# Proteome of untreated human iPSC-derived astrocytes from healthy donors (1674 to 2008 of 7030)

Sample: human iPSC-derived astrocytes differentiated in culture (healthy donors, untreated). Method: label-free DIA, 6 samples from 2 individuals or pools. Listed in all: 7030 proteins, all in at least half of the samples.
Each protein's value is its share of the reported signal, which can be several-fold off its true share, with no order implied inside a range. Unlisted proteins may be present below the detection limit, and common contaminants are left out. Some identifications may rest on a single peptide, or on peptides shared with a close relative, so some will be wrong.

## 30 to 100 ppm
ABCB7 (Iron-sulfur clusters transporter ABCB7, mitochondrial); ABCC1 (Multidrug resistance-associated protein 1); ABR (Active breakpoint cluster region-related protein); ABRAXAS2 (BRISC complex subunit Abraxas 2); ACAD9 (Complex I assembly factor ACAD9, mitochondrial); ACIN1 (Apoptotic chromatin condensation inducer in the nucleus); ACOX1 (Peroxisomal acyl-coenzyme A oxidase 1); ACTL6A (Actin-like protein 6A); ADAM10 (Disintegrin and metalloproteinase domain-containing protein 10).
ADAM9 (Disintegrin and metalloproteinase domain-containing protein 9); ADAMTS15 (A disintegrin and metalloproteinase with thrombospondin motifs 15); ADK (Adenosine kinase); AGFG1 (Arf-GAP domain and FG repeat-containing protein 1); AGK (Acylglycerol kinase, mitochondrial); AGRN (Agrin); AHCTF1 (Protein ELYS); ALDH6A1 (Methylmalonate-semialdehyde/malonate-semialdehyde dehydrogenase [acylating], mitochondrial); ALYREF (THO complex subunit 4).
ANKFY1 (Rabankyrin-5); AP3M1 (AP-3 complex subunit mu-1); APOE (Apolipoprotein E); ARGLU1 (Arginine and glutamate-rich protein 1); ARHGEF1 (Rho guanine nucleotide exchange factor 1); ARHGEF2 (Rho guanine nucleotide exchange factor 2); ASMTL (Probable bifunctional dTTP/UTP pyrophosphatase/methyltransferase protein); ATAD1 (Outer mitochondrial transmembrane helix translocase); ATAD3A (ATPase family AAA domain-containing protein 3A).
ATP13A1 (Endoplasmic reticulum transmembrane helix translocase); ATP2C1 (Calcium-transporting ATPase type 2C member 1); ATP5F1E/ATP5F1EP2 (ATP synthase F(1) complex subunit epsilon, mitochondrial); ATP5MJ (ATP synthase F(0) complex subunit j, mitochondrial); ATP6V0D1 (V-type proton ATPase subunit d 1); ATP6V1E1 (V-type proton ATPase subunit E 1); ATXN2 (Ataxin-2); BPNT1 (3'(2'),5'-bisphosphate nucleotidase 1); BRIX1 (Ribosome biogenesis protein BRX1 homolog).
BZW2 (eIF5-mimic protein 1); C11orf68 (UPF0696 protein C11orf68); CAMSAP1 (Calmodulin-regulated spectrin-associated protein 1); CARHSP1 (Calcium-regulated heat-stable protein 1); CAT (Catalase); CCAR1 (Cell division cycle and apoptosis regulator protein 1); CCDC6 (Coiled-coil domain-containing protein 6); CD109 (CD109 antigen); CD2AP (CD2-associated protein).
CD46 (Membrane cofactor protein); CD82 (CD82 antigen); CEP170 (Centrosomal protein of 170 kDa); CHD1L (Chromodomain-helicase-DNA-binding protein 1-like); CHD4 (Chromodomain-helicase-DNA-binding protein 4); CHORDC1 (Cysteine and histidine-rich domain-containing protein 1); CNOT1 (CCR4-NOT transcription complex subunit 1); COL11A1/COL5A1 (Collagen alpha-1(XI) chain); COL5A1 (Collagen alpha-1(V) chain).
COL5A2 (Collagen alpha-2(V) chain); COLGALT2 (Procollagen galactosyltransferase 2); COPS5 (COP9 signalosome complex subunit 5); COPS6 (COP9 signalosome complex subunit 6); COPZ1 (Coatomer subunit zeta-1); COX7A2 (Cytochrome c oxidase subunit 7A2, mitochondrial); CPOX (Oxygen-dependent coproporphyrinogen-III oxidase, mitochondrial); CPSF7 (Cleavage and polyadenylation specificity factor subunit 7); CPT1A (Carnitine O-palmitoyltransferase 1, liver isoform).
CRAT (Carnitine O-acetyltransferase); CSK (Tyrosine-protein kinase CSK); CSNK2A2 (Casein kinase II subunit alpha'); CSPG4 (Chondroitin sulfate proteoglycan 4); CSTF3 (Cleavage stimulation factor subunit 3); CTPS2 (CTP synthase 2); CYB5R1 (NADH-cytochrome b5 reductase 1); DAB2 (Disabled homolog 2); DDAH2 (Putative hydrolase DDAH2).
DDX21 (Nucleolar RNA helicase 2); DERL1 (Derlin-1); DGKA (Diacylglycerol kinase alpha); DIAPH1 (Protein diaphanous homolog 1); DNAJA3 (DnaJ homolog subfamily A member 3, mitochondrial); DNAJC10 (DnaJ homolog subfamily C member 10); DNTTIP1 (Deoxynucleotidyltransferase terminal-interacting protein 1); DSG2 (Desmoglein-2); DSP (Desmoplakin).
EDC4 (Enhancer of mRNA-decapping protein 4); EHD4 (EH domain-containing protein 4); ELAVL2/ELAVL1 (ELAV-like protein 2); EMC1 (ER membrane protein complex subunit 1); EPS15L1 (Epidermal growth factor receptor substrate 15-like 1); ERBIN (Erbin); ERH (Enhancer of rudimentary homolog); ERMP1 (Endoplasmic reticulum metallopeptidase 1); EXOC5 (Exocyst complex component 5).
FAH (Fumarylacetoacetase); FAM98A (Protein FAM98A); FECH (Ferrochelatase, mitochondrial); FIP1L1 (Pre-mRNA 3'-end-processing factor FIP1); FKBP8 (Peptidyl-prolyl cis-trans isomerase FKBP8); FLII (Protein flightless-1 homolog); FN3KRP (Ketosamine-3-kinase); FUBP1 (Far upstream element-binding protein 1); FUCA2 (Plasma alpha-L-fucosidase).
GABARAP/GABARAPL2/GABARAPL1 (Gamma-aminobutyric acid receptor-associated protein); GADD45GIP1 (Large ribosomal subunit protein mL64); GALNT5 (Polypeptide N-acetylgalactosaminyltransferase 5); GBF1 (Golgi-specific brefeldin A-resistance guanine nucleotide exchange factor 1); GEMIN4 (Gem-associated protein 4); GGCT (Gamma-glutamylcyclotransferase); GIGYF2 (GRB10-interacting GYF protein 2); GIPC1 (PDZ domain-containing protein GIPC1); GLIPR2 (Golgi-associated plant pathogenesis-related protein 1).
GLMN (Glomulin); GLMP (Glycosylated lysosomal membrane protein); GMPR2 (GMP reductase 2); GNG12 (Guanine nucleotide-binding protein G(I)/G(S)/G(O) subunit gamma-12); GOLGA2 (Golgin subfamily A member 2); GOLGA3 (Golgin subfamily A member 3); GOPC (Golgi-associated PDZ and coiled-coil motif-containing protein); GORASP2 (Golgi reassembly-stacking protein 2); GPAA1 (GPI-anchor transamidase component GPAA1).
GPS1 (COP9 signalosome complex subunit 1); GPX4 (Phospholipid hydroperoxide glutathione peroxidase GPX4); GSK3B (Glycogen synthase kinase-3 beta); HERC4 (Probable E3 ubiquitin-protein ligase HERC4); HPGD (15-hydroxyprostaglandin dehydrogenase [NAD(+)]); HSDL1 (Inactive hydroxysteroid dehydrogenase-like protein 1); ICAM1 (Intercellular adhesion molecule 1); IDI1 (Isopentenyl-diphosphate Delta-isomerase 1); IGFBP7 (Insulin-like growth factor-binding protein 7).
IK (Protein Red); INA (Alpha-internexin); ITGA10 (Integrin alpha-10); ITGA2 (Integrin alpha-2); JUP (Junction plakoglobin); KDELR1 (ER lumen protein-retaining receptor 1); KIF1B (Kinesin-like protein KIF1B); KIF2A (Kinesin-like protein KIF2A); KPNA6/KPNA1 (Importin subunit alpha-7).
KRT7 (Keratin, type II cytoskeletal 7); LACTB (Serine beta-lactamase-like protein LACTB, mitochondrial); LAMA4 (Laminin subunit alpha-4); LAMTOR3 (Ragulator complex protein LAMTOR3); LAS1L (Ribosomal biogenesis protein LAS1L); LIMK1 (LIM domain kinase 1); LMO7 (LIM domain only protein 7); LNPK (Endoplasmic reticulum junction formation protein lunapark); LOX (Protein-lysine 6-oxidase).
LOXL2 (Lysyl oxidase homolog 2); LRBA (Lipopolysaccharide-responsive and beige-like anchor protein); LRPAP1 (Alpha-2-macroglobulin receptor-associated protein); LYPLAL1 (Lysophospholipase-like protein 1); LYRM7 (Complex III assembly factor LYRM7); M6PR (Cation-dependent mannose-6-phosphate receptor); MAN2A1 (Alpha-mannosidase 2); MAN2B1 (Lysosomal alpha-mannosidase); MAN2B2 (Epididymis-specific alpha-mannosidase).
MAP1S (Microtubule-associated protein 1S); MAP4K5 (Mitogen-activated protein kinase kinase kinase kinase 5); MAPKAPK2 (MAP kinase-activated protein kinase 2); MAT2B (Methionine adenosyltransferase 2 subunit beta); MCCC2 (Methylcrotonoyl-CoA carboxylase beta chain, mitochondrial); MEAK7 (MTOR-associated protein MEAK7); MFSD1 (Lysosomal dipeptide transporter MFSD1); MGST1 (Microsomal glutathione S-transferase 1); MICAL1 ([F-actin]-monooxygenase MICAL1).
MMP1 (Interstitial collagenase); MMUT (Methylmalonyl-CoA mutase, mitochondrial); MOB4 (MOB-like protein phocein); MOV10 (Helicase MOV-10); MPDU1 (Mannose-P-dolichol utilization defect 1 protein); MRPL19 (Large ribosomal subunit protein bL19m); MRPS11 (Small ribosomal subunit protein uS11m); MRPS22 (Small ribosomal subunit protein mS22); MRPS25 (Small ribosomal subunit protein mS25).
MRPS5 (Small ribosomal subunit protein uS5m); MRTO4 (mRNA turnover protein 4 homolog); MSMO1 (Methylsterol monooxygenase 1); MTCH1 (Mitochondrial carrier homolog 1); MYBBP1A (Myb-binding protein 1A); MYG1 (MYG1 exonuclease); MYH11 (Myosin-11); MYO6 (Unconventional myosin-VI); MYO9B (Unconventional myosin-IXb).
NAA10 (N-alpha-acetyltransferase 10); NDUFA4 (Cytochrome c oxidase subunit NDUFA4); NDUFS3 (NADH dehydrogenase [ubiquinone] iron-sulfur protein 3, mitochondrial); NDUFS7 (NADH dehydrogenase [ubiquinone] iron-sulfur protein 7, mitochondrial); NID2 (Nidogen-2); NIPSNAP3A (Protein NipSnap homolog 3A); NIT1 (Deaminated glutathione amidase); NLN (Neurolysin, mitochondrial); NOP2 (28S rRNA (cytosine(4447)-C(5))-methyltransferase).
NRDC (Nardilysin); NRP1 (Neuropilin-1); NSUN4 (5-cytosine rRNA methyltransferase NSUN4); NT5C2 (Cytosolic purine 5'-nucleotidase); NTPCR (Cancer-related nucleoside-triphosphatase); NUCB1 (Nucleobindin-1); NUMBL (Numb-like protein); NUP214 (Nuclear pore complex protein Nup214); NUP98 (Nuclear pore complex protein Nup98-Nup96).
OGFR (Opioid growth factor receptor); OSTC (Oligosaccharyltransferase complex subunit OSTC); PABPN1 (Polyadenylate-binding protein 2); PALM (Paralemmin-1); PALS2 (Protein PALS2); PARP14 (Protein mono-ADP-ribosyltransferase PARP14); PDE12 (2',5'-phosphodiesterase 12); PDXDC1 (Pyridoxal-dependent decarboxylase domain-containing protein 1); PEG10 (Retrotransposon-derived protein PEG10).
PIN1 (Peptidyl-prolyl cis-trans isomerase NIMA-interacting 1); PIP4K2A/PIP4K2B (Phosphatidylinositol 5-phosphate 4-kinase type-2 alpha); PIP5K1C (Phosphatidylinositol 4-phosphate 5-kinase type-1 gamma); PITPNA (Phosphatidylinositol transfer protein alpha isoform); PLA2G15 (Lysosomal phospholipase A and acyltransferase); PLCG1 (1-phosphatidylinositol 4,5-bisphosphate phosphodiesterase gamma-1); PLP2 (Proteolipid protein 2); PLSCR3 (Phospholipid scramblase 3); PNN (Pinin).
PNPLA6 (Patatin-like phospholipase domain-containing protein 6); POLR2M (DNA-directed RNA polymerase II subunit GRINL1A); PPP1R7 (Protein phosphatase 1 regulatory subunit 7); PPP6R3 (Serine/threonine-protein phosphatase 6 regulatory subunit 3); PPT1 (Palmitoyl-protein thioesterase 1); PRKAA1 (5'-AMP-activated protein kinase catalytic subunit alpha-1); PRKAG1 (5'-AMP-activated protein kinase subunit gamma-1); PRPF31 (U4/U6 small nuclear ribonucleoprotein Prp31); PRPF6 (Pre-mRNA-processing factor 6).
PRPS2/PRPS1 (Ribose-phosphate pyrophosphokinase 2); PSEN1/PSEN2 (Presenilin-1); PSMD14 (26S proteasome non-ATPase regulatory subunit 14); PSME1 (Proteasome activator complex subunit 1); PXN (Paxillin); PYCR1 (Pyrroline-5-carboxylate reductase 1, mitochondrial); PYM1 (Partner of Y14 and mago); RAB3B (Ras-related protein Rab-3B); RAB9A (Ras-related protein Rab-9A).
RAD50 (DNA repair protein RAD50); RAE1 (mRNA export factor RAE1); RAP2A/RAP2B/RAP2C (Ras-related protein Rap-2a); RASA1 (Ras GTPase-activating protein 1); RBM4 (RNA-binding protein 4); RBX1 (E3 ubiquitin-protein ligase RBX1); RCN2 (Reticulocalbin-2); RELA (Transcription factor p65); RGS22 (Regulator of G-protein signaling 22).
RHOG (Rho-related GTP-binding protein RhoG); RIPK1 (Receptor-interacting serine/threonine-protein kinase 1); ROCK2 (Rho-associated protein kinase 2); RPA1 (Replication protein A 70 kDa DNA-binding subunit); RPL37 (Large ribosomal subunit protein eL37); RRAGB/RRAGA (Ras-related GTP-binding protein B); RRAGC (Ras-related GTP-binding protein C); RRP12 (RRP12-like protein); RTCA (RNA 3'-terminal phosphate cyclase).
S100A13 (Protein S100-A13); SAMHD1 (Deoxynucleoside triphosphate triphosphohydrolase SAMHD1); SART3 (Spliceosome associated factor 3, U4/U6 recycling protein); SCD (Stearoyl-CoA desaturase); SCFD1 (Sec1 family domain-containing protein 1); SCRIB (Protein scribble homolog); SCYL1 (N-terminal kinase-like protein); SDAD1 (Protein SDA1 homolog); SEC23B (Protein transport protein Sec23B).
SEC62 (Translocation protein SEC62); SEC63 (Translocation protein SEC63 homolog); SEH1L (Nucleoporin SEH1); SERPINA3 (Alpha-1-antichymotrypsin); SF3A3 (Splicing factor 3A subunit 3); SGPL1 (Sphingosine-1-phosphate lyase 1); SH3GL1 (Endophilin-A2); SHMT1/SHMT2 (Serine hydroxymethyltransferase, cytosolic); SIK2 (Serine/threonine-protein kinase SIK2).
SIL1 (Nucleotide exchange factor SIL1); SKIC8 (Superkiller complex protein 8); SLC20A1 (Sodium-dependent phosphate transporter 1); SLC30A7 (Zinc transporter 7); SLC35F6 (Solute carrier family 35 member F6); SLC38A10 (Solute carrier family 38 member 10); SLIRP (SRA stem-loop-interacting RNA-binding protein, mitochondrial); SMARCA2/SMARCA4 (SWI/SNF-related matrix-associated actin-dependent regulator of chromatin subfamily A member 2); SMARCA5/SMARCA1 (SWI/SNF-related matrix-associated actin-dependent regulator of chromatin subfamily A member 5).
SMC3 (Structural maintenance of chromosomes protein 3); SMPD1 (Sphingomyelin phosphodiesterase); SMS (Spermine synthase); SMU1 (WD40 repeat-containing protein SMU1); SNTB2 (Beta-2-syntrophin); SNX17 (Sorting nexin-17); SPATS2L (SPATS2-like protein); SPCS1 (Signal peptidase complex subunit 1); SRI (Sorcin).
SRPK2/SRPK1 (SRSF protein kinase 2); SRSF10 (Serine/arginine-rich splicing factor 10); SRSF5 (Serine/arginine-rich splicing factor 5); SSR3 (Translocon-associated protein subunit gamma); STAM2 (Signal transducing adapter molecule 2); STAT2 (Signal transducer and activator of transcription 2); STK39 (STE20/SPS1-related proline-alanine-rich protein kinase); STOM (Stomatin); STOML3 (Stomatin-like protein 3).
STRN (Striatin); TAP2 (Antigen peptide transporter 2); TAX1BP3 (Tax1-binding protein 3); TBCD (Tubulin-specific chaperone D); TCERG1 (Transcription elongation regulator 1); TIAL1 (Nucleolysin TIAR); TIMP3 (Metalloproteinase inhibitor 3); TMED4/TMED9 (Transmembrane emp24 domain-containing protein 4); TMEM214 (Transmembrane protein 214).
TMTC3 (Protein O-mannosyl-transferase TMTC3); TOMM70 (Mitochondrial import receptor subunit TOM70); TOP2B (DNA topoisomerase 2-beta); TOX4 (TOX high mobility group box family member 4); TPP2 (Tripeptidyl-peptidase 2); TRIM21 (E3 ubiquitin-protein ligase TRIM21); TRO/MAGED2 (Trophinin); TSPAN6 (Tetraspanin-6); TUT4 (Terminal uridylyltransferase 4).
UBE2V2 (Ubiquitin-conjugating enzyme E2 variant 2); UBFD1 (Ubiquitin domain-containing protein UBFD1); UBXN4 (UBX domain-containing protein 4); UCHL3 (Ubiquitin carboxyl-terminal hydrolase isozyme L3); UFL1 (E3 UFM1-protein ligase 1); UFM1 (Ubiquitin-fold modifier 1); UMPS (Uridine 5'-monophosphate synthase); VAPB (Vesicle-associated membrane protein-associated protein B/C); VPS13C (Intermembrane lipid transfer protein VPS13C).
VPS16 (Vacuolar protein sorting-associated protein 16 homolog); VPS33A (Vacuolar protein sorting-associated protein 33A); VRK1 (Serine/threonine-protein kinase VRK1); VWA5A (von Willebrand factor A domain-containing protein 5A); WBP2 (WW domain-binding protein 2); WDR77 (Methylosome protein WDR77); WFS1 (Wolframin); XRN2 (5'-3' exoribonuclease 2); YTHDF3/YTHDF1/YTHDF2 (YTH domain-containing family protein 3).
ZFR (Zinc finger RNA-binding protein); ZNF207 (BUB3-interacting and GLEBS motif-containing protein ZNF207).